**Caenorhabditis elegans rps-17 (Small ribosomal subunit protein eS17) [O01692]**

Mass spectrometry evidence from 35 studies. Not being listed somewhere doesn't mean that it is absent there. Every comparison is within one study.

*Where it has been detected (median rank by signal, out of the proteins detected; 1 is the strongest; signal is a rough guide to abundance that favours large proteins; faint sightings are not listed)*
- L4 larva	#30 of 3800 (2 studies, 16 to 43)
- gonad	#60 of 2500 (1 study)
- larva	#78 of 3300 (1 study)
- adult worm	#67 of 2100 (1 study)
- whole organism	#110 of 4100 (6 studies, 32 to 280)
- whole worm	#68 of 1400 (1 study)
- whole body	#130 of 4900 (10 studies, middle half 88 to 230)
- embryo	#90 of 1900 (1 study)
- intestine	#98 of 2100 (1 study)
- gravid adult	#140 of 3400 (1 study)
- germline	#69 of 720 (1 study)
- whole animal	#190 of 4700 (4 studies, 110 to 420)
- dauer larva	#160 of 3100 (1 study)
- young adult	#180 of 3000 (4 studies, 71 to 360)

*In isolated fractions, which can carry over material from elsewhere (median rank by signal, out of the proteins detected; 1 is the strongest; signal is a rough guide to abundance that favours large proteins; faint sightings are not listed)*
- whole animal, polysomes	#19 of 2900 (1 study)
- L4 larva, mitochondria	#27 of 5900 (1 study)
- larva, soluble fraction	#92 of 790 (1 study)
- whole-animal lysate, soluble fraction	#210 of 4000 (1 study)
- whole animal, insoluble fraction	#260 of 3900 (1 study)
- whole-animal lysate, insoluble fraction	#240 of 2700 (1 study)

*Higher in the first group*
- L3 larvae (exiting dauer) vs dauer larvae, in whole daf-2(e1370) mutant Caenorhabditis elegans larvae: 1.7-fold (n=3)
- added Hsp16.2 vs no added chaperone, in insoluble fraction of lysate from non-synchronized hsp-17 deletion Caenorhabditis elegans heated at 37 °C: 2.4-fold (n=4)
- rpn-6 RNAi vs empty vector RNAi, in whole day 5 adult Caenorhabditis elegans worms: quantified only in rpn-6 RNAi (n=3)

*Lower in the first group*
- adult day 10 vs adult day 1, in single whole adult Caenorhabditis elegans worms: 2.4-fold (n=10)
- adult day 5 vs adult day 1, in single whole adult Caenorhabditis elegans worms: 2.4-fold (n=11)
- day 6 vs day 0, wild type, in insoluble protein aggregates from Caenorhabditis elegans: 1.7-fold (n=3)
- day 15 vs day 1 of adulthood, wild type, in whole adult C. elegans worms: 1.9-fold (n=4)
- tif-1A RNAi vs control RNAi at adult day 12, in whole adult Caenorhabditis elegans worms fed E. coli HT115: 1.7-fold (n=5)
- adult day 12 vs adult day 2, both control RNAi, in whole adult Caenorhabditis elegans worms fed E. coli HT115: 1.9-fold (n=5)